== l(2)05287 (FI12406p), Drosophila melanogaster [Q9VIG1] ==

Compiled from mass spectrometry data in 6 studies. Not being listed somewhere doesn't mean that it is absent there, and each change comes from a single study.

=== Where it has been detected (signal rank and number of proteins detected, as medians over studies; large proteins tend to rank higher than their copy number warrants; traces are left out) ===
- larva  rank 2500 of 5000 (1 study)
- S2R+ cells  rank 2400 of 4200 (1 study)
- prepupa  rank 3600 of 6900 (1 study)

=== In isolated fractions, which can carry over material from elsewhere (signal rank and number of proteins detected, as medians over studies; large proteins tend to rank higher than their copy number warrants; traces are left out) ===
- embryo, nuclear matrix  rank 310 of 1300 (1 study)
- embryo, nucleus  rank 780 of 3600 (1 study)
- Kc167 cells, nucleus  rank 860 of 3600 (1 study)

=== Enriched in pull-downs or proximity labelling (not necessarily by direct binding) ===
- UV crosslinked vs non-crosslinked [oligo-dT polyA+ RNA pull-downs from Drosophila S2 cells]: 11× (n=3)